**Gallus gallus COL17A1 Collagen alpha-1(XVII) chain**

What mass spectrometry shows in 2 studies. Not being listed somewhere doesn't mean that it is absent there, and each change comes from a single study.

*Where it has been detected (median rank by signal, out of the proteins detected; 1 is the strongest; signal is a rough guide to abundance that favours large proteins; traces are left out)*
bursa of Fabricius (Gallus gallus with Reticuloendotheliosis virus) | no. 1200 of 5600 (1 study)

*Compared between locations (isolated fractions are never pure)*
migrasomes (collagen) vs cell body [Gallus gallus embryo cells]: 3.1-fold lower (n=3)
migrasomes (trypsin) vs cell body [Gallus gallus embryo cells]: 3-fold lower (n=2)